**Protein content of mouse left ventricle six days after control AAV9-GFP injection in titin TEV-site knock-in mice [1-220 of 3746]**

These mice carry a tobacco etch virus (TEV) protease recognition site engineered into the elastic I-band region of titin, the giant spring protein of the sarcomere. Titin is cut only when TEV protease is expressed in the heart. These control animals, both homozygous and heterozygous for the site, instead received an AAV9 vector expressing GFP, so their titin remains intact. Left ventricular tissue was taken six days after injection and analysed by label-free proteomics.

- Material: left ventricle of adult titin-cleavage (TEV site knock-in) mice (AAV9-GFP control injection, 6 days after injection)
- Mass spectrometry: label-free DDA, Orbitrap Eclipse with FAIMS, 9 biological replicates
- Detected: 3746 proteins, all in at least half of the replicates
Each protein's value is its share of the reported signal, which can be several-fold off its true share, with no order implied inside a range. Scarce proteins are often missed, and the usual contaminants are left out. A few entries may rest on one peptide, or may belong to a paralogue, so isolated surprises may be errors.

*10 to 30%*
symbol,description
Myh6,Myosin-6

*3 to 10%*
gene,name
Atp5f1a,"ATP synthase F(1) complex subunit alpha, mitochondrial"
Atp5f1b,"ATP synthase F(1) complex catalytic subunit beta, mitochondrial"
Hba-a1,Alpha globin 1

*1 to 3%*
gene name,description
Aco2,"Aconitate hydratase, mitochondrial"
Actn2,Alpha-actinin-2
Ckm,Creatine kinase M-type
Ckmt2,"Creatine kinase S-type, mitochondrial"
Got2,"Aspartate aminotransferase, mitochondrial"
Hbb-bs,Beta-globin
Hspa5,Endoplasmic reticulum chaperone BiP
Idh2,"Isocitrate dehydrogenase [NADP], mitochondrial"
Mb,Myoglobin
Mdh2,"Malate dehydrogenase, mitochondrial"
Mtco2,Cytochrome c oxidase subunit 2
Myl2,"Myosin regulatory light chain 2, ventricular/cardiac muscle isoform"
Myl3,Myosin light chain 3
Slc25a4,ADP/ATP translocase 1
Tnnt2,"Troponin T, cardiac muscle"
Ttn,Titin

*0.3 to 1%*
symbol,name
Acadl,"Long-chain specific acyl-CoA dehydrogenase, mitochondrial"
Aldoa,Fructose-bisphosphate aldolase
Atp2a2,Sarcoplasmic/endoplasmic reticulum calcium ATPase 2
Atp5pd,"ATP synthase peripheral stalk subunit d, mitochondrial"
Cox6b1,Cytochrome c oxidase subunit 6B1
Cs,"Citrate synthase, mitochondrial"
Cyc1,"Cytochrome c1, heme protein, mitochondrial"
Des,Desmin
Fabp3,"Fatty acid-binding protein, heart"
Gapdh,Glyceraldehyde-3-phosphate dehydrogenase
Hadha,"Trifunctional enzyme subunit alpha, mitochondrial"
Hadhb,"Trifunctional enzyme subunit beta, mitochondrial"
Mybpc3,"Myosin-binding protein C, cardiac-type"
Myom2,Myomesin 2
Ogdh,2-oxoglutarate dehydrogenase complex component E1
Tnnc1,"Troponin C, slow skeletal and cardiac muscles"
Tnni3,"Troponin I, cardiac muscle"
Tpm1,Tropomyosin alpha-1 chain
Vdac1,Non-selective voltage-gated ion channel VDAC1

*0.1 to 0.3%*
gene,protein
Acaa2,"3-ketoacyl-CoA thiolase, mitochondrial"
Acadm,"Medium-chain specific acyl-CoA dehydrogenase, mitochondrial"
Acadvl,"Very long-chain specific acyl-CoA dehydrogenase, mitochondrial"
Acot2,"Acyl-coenzyme A thioesterase 2, mitochondrial"
Acsl1,Long-chain-fatty-acid--CoA ligase 1
Ak1,Adenylate kinase isoenzyme 1
Atp5po,"ATP synthase peripheral stalk subunit OSCP, mitochondrial"
Casq2,Calsequestrin-2
Cox5a,"Cytochrome c oxidase subunit 5A, mitochondrial"
Cpt1b,"Carnitine O-palmitoyltransferase 1, muscle isoform"
Cryab,Alpha-crystallin B chain
Cycs,"Cytochrome c, somatic"
Decr1,"2,4-dienoyl-CoA reductase [(3E)-enoyl-CoA-producing], mitochondrial"
Dlat,"Dihydrolipoyllysine-residue acetyltransferase component of pyruvate dehydrogenase complex, mitochondrial"
Dld,"Dihydrolipoyl dehydrogenase, mitochondrial"
Ech1,"Delta(3,5)-Delta(2,4)-dienoyl-CoA isomerase, mitochondrial"
Eef1a2,Elongation factor 1-alpha 2
Eno3,Beta-enolase
Etfa,"Electron transfer flavoprotein subunit alpha, mitochondrial"
Fh,"Fumarate hydratase, mitochondrial"
Got1,"Aspartate aminotransferase, cytoplasmic"
Gpi,Glucose-6-phosphate isomerase
H2ac25,Histone H2A type 3
Hadh,"Hydroxyacyl-coenzyme A dehydrogenase, mitochondrial"
Hspd1,"60 kDa heat shock protein, mitochondrial"
Idh3a,Isocitrate dehydrogenase
Ldhb,L-lactate dehydrogenase B chain
Mdh1,"Malate dehydrogenase, cytoplasmic"
Myh7,Myosin-7
Myom1,Myomesin-1
Ndufa10,"NADH dehydrogenase [ubiquinone] 1 alpha subcomplex subunit 10, mitochondrial"
Ndufa9,"NADH dehydrogenase [ubiquinone] 1 alpha subcomplex subunit 9, mitochondrial"
Ndufb10,NADH dehydrogenase [ubiquinone] 1 beta subcomplex subunit 10
Ndufs1,"NADH-ubiquinone oxidoreductase 75 kDa subunit, mitochondrial"
Ndufs2,"NADH dehydrogenase [ubiquinone] iron-sulfur protein 2, mitochondrial"
Ndufv1,"NADH dehydrogenase [ubiquinone] flavoprotein 1, mitochondrial"
Nipsnap2,Glioblastoma amplified sequence
Oxct1,"Succinyl-CoA:3-ketoacid coenzyme A transferase 1, mitochondrial"
Pdha1,"Pyruvate dehydrogenase E1 component subunit alpha, somatic form, mitochondrial"
Pdhb,"Pyruvate dehydrogenase E1 component subunit beta, mitochondrial"
Pkm,Pyruvate kinase PKM
Prdx3,"Thioredoxin-dependent peroxide reductase, mitochondrial"
Prdx5,"Peroxiredoxin-5, mitochondrial"
Pygb,"Glycogen phosphorylase, brain form"
Pygm,"Glycogen phosphorylase, muscle form"
Ryr2,Ryanodine receptor 2
Sdha,"Succinate dehydrogenase [ubiquinone] flavoprotein subunit, mitochondrial"
Slc25a12,"Electrogenic aspartate/glutamate antiporter SLC25A12, mitochondrial"
Sod2,"Superoxide dismutase [Mn], mitochondrial"
Sptan1,"Spectrin alpha chain, non-erythrocytic 1"
Sptbn1,"Spectrin beta chain, non-erythrocytic 1"
Srl,Sarcalumenin
Sucla2,"Succinate--CoA ligase [ADP-forming] subunit beta, mitochondrial"
Tpi1,Triosephosphate isomerase
Tpm2,Tropomyosin beta chain
Tuba4a,Tubulin alpha-4A chain
Tubb5,Tubulin beta-5 chain
Uqcrc1,"Cytochrome b-c1 complex subunit 1, mitochondrial"
Uqcrc2,"Cytochrome b-c1 complex subunit 2, mitochondrial"
Uqcrfs1,"Cytochrome b-c1 complex subunit Rieske, mitochondrial"
Vim,Vimentin

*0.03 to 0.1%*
gene,name
Acat1,"Acetyl-CoA acetyltransferase, mitochondrial"
Acss1,"Acetyl-coenzyme A synthetase 2-like, mitochondrial"
Acta1,"Actin, alpha skeletal muscle"
Actb,"Actin, cytoplasmic 1"
Actn1,Alpha actinin 1a
Agl,4-alpha-glucanotransferase
Akr1b1,Aldo-keto reductase family 1 member B1
Aldh2,"Aldehyde dehydrogenase, mitochondrial"
Aldh4a1,"Delta-1-pyrroline-5-carboxylate dehydrogenase, mitochondrial"
Aldh6a1,"Methylmalonate-semialdehyde/malonate-semialdehyde dehydrogenase [acylating], mitochondrial"
Anxa2,Annexin A2
Anxa6,Annexin A6
Arap1,"Arf-GAP with Rho-GAP domain, ANK repeat and PH domain-containing protein 1"
Atp1a1,Sodium/potassium-transporting ATPase subunit alpha-1
Atp5c1,ATP synthase subunit gamma
Atp5f1d,"ATP synthase F(1) complex subunit delta, mitochondrial"
Atp5j2,ATP synthase membrane subunit f
Atp5pb,"ATP synthase peripheral stalk subunit b, mitochondrial"
Bcat2,"Branched-chain-amino-acid aminotransferase, mitochondrial"
C1qbp,"Complement component 1 Q subcomponent-binding protein, mitochondrial"
C3,Complement C3
Cd36,Platelet glycoprotein 4
Cltc,Clathrin heavy chain 1
Col6a3,"Collagen, type VI, alpha 3"
Cox4i1,"Cytochrome c oxidase subunit 4 isoform 1, mitochondrial"
Cox6a2,"Cytochrome c oxidase subunit 6A2, mitochondrial"
Cpt2,"Carnitine O-palmitoyltransferase 2, mitochondrial"
Ctsd,Cathepsin D
Dap3,"28S ribosomal protein S29, mitochondrial"
Dcun1d1,DCN1-like protein
Dlst,"Dihydrolipoyllysine-residue succinyltransferase component of 2-oxoglutarate dehydrogenase complex, mitochondrial"
Dmd,Dystrophin
Dsp,Desmoplakin
Dync1h1,Cytoplasmic dynein 1 heavy chain 1
Echs1,"Enoyl-CoA hydratase, mitochondrial"
Eef2,Elongation factor 2
Ehd2,EH domain-containing protein 2
Eno1,Alpha-enolase
Ephx2,Bifunctional epoxide hydrolase 2
Etfb,Electron transfer flavoprotein subunit beta
Etfdh,"Electron transfer flavoprotein-ubiquinone oxidoreductase, mitochondrial"
Fhl2,Four and a half LIM domains protein 2
Gart,Trifunctional purine biosynthetic protein adenosine-3
Gatd3,"Glutamine amidotransferase-like class 1 domain-containing protein 3, mitochondrial"
Gm20390,Nucleoside diphosphate kinase
Gnas,Guanine nucleotide-binding protein G(s) subunit alpha isoforms short
Gstm2,Glutathione S-transferase Mu 2
H2bc18,Histone H2B type 2-B
H3c2,Histone H3.2
H4c1,Histone H4
Hibch,"3-hydroxyisobutyryl-CoA hydrolase, mitochondrial"
Hint1,Adenosine 5'-monophosphoramidase HINT1
Hint2,Adenosine 5'-monophosphoramidase HINT2
Hpx,Hemopexin
Hsdl2,Hydroxysteroid dehydrogenase-like protein 2
Hsp90ab1,Heat shock protein HSP 90-beta
Hspa8,Heat shock cognate 71 kDa protein
Hspa9,"Stress-70 protein, mitochondrial"
Hspg2,Basement membrane-specific heparan sulfate proteoglycan core protein
Idh3b,Isocitrate dehydrogenase
Idh3g,"Isocitrate dehydrogenase [NAD] subunit gamma 1, mitochondrial"
Immt,MICOS complex subunit Mic60
Lama2,Laminin subunit alpha-2
Ldb3,LIM domain-binding protein 3
Ldha,L-lactate dehydrogenase
Lrpprc,"Leucine-rich PPR motif-containing protein, mitochondrial"
Mrps27,Small ribosomal subunit protein mS27
Mtco1,Cytochrome c oxidase subunit 1
Mtnd5,NADH-ubiquinone oxidoreductase chain 5
Myl4,Myosin light chain 4
Myo1c,Unconventional myosin-Ic
Myoz2,Myozenin-2
Ndrg2,Protein NDRG2
Ndufa11,Complex I-B14.7
Ndufa3,NADH dehydrogenase [ubiquinone] 1 alpha subcomplex subunit 3
Ndufa4,Cytochrome c oxidase subunit NDUFA4
Ndufa8,NADH dehydrogenase [ubiquinone] 1 alpha subcomplex subunit 8
Ndufab1,Acyl carrier protein
Ndufb8,"NADH dehydrogenase [ubiquinone] 1 beta subcomplex subunit 8, mitochondrial"
Ndufb9,NADH dehydrogenase [ubiquinone] 1 beta subcomplex subunit 9
Ndufs3,"NADH dehydrogenase [ubiquinone] iron-sulfur protein 3, mitochondrial"
Ndufs4,"NADH dehydrogenase [ubiquinone] iron-sulfur protein 4, mitochondrial"
Ndufs5,Complex I-15 kDa
Ndufs6,"NADH dehydrogenase [ubiquinone] iron-sulfur protein 6, mitochondrial"
Ndufs8,"NADH dehydrogenase [ubiquinone] iron-sulfur protein 8, mitochondrial"
Ndufv2,"NADH dehydrogenase [ubiquinone] flavoprotein 2, mitochondrial"
Nid1,Nidogen-1
Oat,"Ornithine aminotransferase, mitochondrial"
Obscn,Obscurin
Pebp1,Phosphatidylethanolamine-binding protein 1
Pfkm,"ATP-dependent 6-phosphofructokinase, muscle type"
Pgam2,Phosphoglycerate mutase 2
Pgk1,Phosphoglycerate kinase 1
Phb1,Prohibitin 1
Phb2,Prohibitin-2
Plec,Plectin
Prdx6,Peroxiredoxin-6
Pzp,Pregnancy zone protein
S100a1,Protein S100
Sdhb,"Succinate dehydrogenase [ubiquinone] iron-sulfur subunit, mitochondrial"
Serpina1a,Alpha-1-antitrypsin 1-1
Serpina1d,Alpha-1-antitrypsin 1-4
Serpina3k,Serine protease inhibitor A3K
Slc25a11,Mitochondrial 2-oxoglutarate/malate carrier protein
Slc25a13,"Electrogenic aspartate/glutamate antiporter SLC25A13, mitochondrial"
Slc25a3,Solute carrier family 25 member 3
Smyd1,Histone-lysine N-methyltransferase Smyd1
Tf,Serotransferrin
Tpm3,Tropomyosin alpha-3 chain
Trim72,Tripartite motif-containing protein 72
Tubb2a,Tubulin beta-2A chain
Tubb4a,Tubulin beta-4A chain
Uba1,Ubiquitin-like modifier-activating enzyme 1
Uqcrh,"Cytochrome b-c1 complex subunit 6, mitochondrial"
Vcl,Vinculin
Vcp,Transitional endoplasmic reticulum ATPase
Vdac2,Outer mitochondrial membrane protein porin 2
Wdr1,WD repeat-containing protein 1
Ywhag,14-3-3 protein gamma
Ywhaz,14-3-3 protein zeta/delta

Cardiac sarcomere proteins (alpha-myosin heavy chain, ventricular light chains, titin, troponins, myosin-binding protein C) and mitochondrial oxidative enzymes such as ATP synthase, creatine kinase S-type and TCA-cycle enzymes dominate the top, as expected for working myocardium. Hemoglobin chains rank high because the tissue retains blood.